== Sus scrofa Solute carrier family 25 member 13 (SLC25A13) [A0A286ZKD4] ==

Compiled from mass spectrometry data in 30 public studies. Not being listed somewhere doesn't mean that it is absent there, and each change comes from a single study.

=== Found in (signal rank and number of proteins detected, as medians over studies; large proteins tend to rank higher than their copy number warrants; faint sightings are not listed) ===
- kidney  #170 of 3300 (1 study)
- left atrium  #300 of 5200 (1 study)
- right atrium  #370 of 5200 (1 study)
- liver  #310 of 3700 (2 studies, 280 to 350)
- anterior pituitary cells  #450 of 6400 (1 study)
- bladder urothelium  #130 of 490 (1 study)
- stomach fundus  #330 of 2400 (1 study)
- right ventricle  #510 of 5000 (1 study)
- caudate nucleus  #510 of 5100 (1 study)
- left ventricle  #520 of 5000 (1 study)
- duodenum  #570 of 3500 (1 study)
- proximal colon  #630 of 3500 (1 study)
- heart  #550 of 2400 (1 study)
- heart left ventricle  #570 of 2400 (2 studies, 450 to 680)
- cecum  #690 of 3500 (1 study)
- stomach pylorus  #640 of 3000 (1 study)
- pancreas  #960 of 6500 (2 studies, 780 to 1100)
- oocytes  #500 of 1700 (1 study)
- lung  #960 of 6100 (1 study)
- jejunum  #820 of 3500 (1 study)
- pancreatic ductal organoids  #1300 of 8300 (1 study)
- granulosa cells  #910 of 3700 (2 studies, 800 to 1000)
- heart  #610 of 1400 (1 study)
- pituitary gland  #1400 of 6400 (1 study)
- ileum  #1100 of 3300 (1 study)
- endometrium  #1500 of 5100 (1 study)
- glomerulus  #870 of 1400 (1 study)
- lung lower lobe  #1500 of 3200 (1 study)
- distal colon  #1500 of 3200 (1 study)
- lung upper lobe  #1400 of 2900 (1 study)
- vocal fold  #1100 of 1600 (1 study)
- cerebral cortex  #1900 of 4600 (1 study)
- breast  #1400 of 2200 (1 study)
- peripheral blood mononuclear cells  #1800 of 2800 (1 study)
- lung  #2400 of 4600 (1 study)

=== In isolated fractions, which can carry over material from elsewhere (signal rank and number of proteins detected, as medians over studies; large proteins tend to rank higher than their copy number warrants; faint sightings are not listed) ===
- gastric parietal cells, stimulation-associated vesicles  #330 of 2400 (1 study)
- liver, microsomes  #320 of 1600 (1 study)
- gastric parietal cells, tubulovesicles  #400 of 2400 (1 study)

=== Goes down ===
- 360 days vs 60 days of age [backfat of Ningxiang barrow pigs]: 1.3-fold (n=3)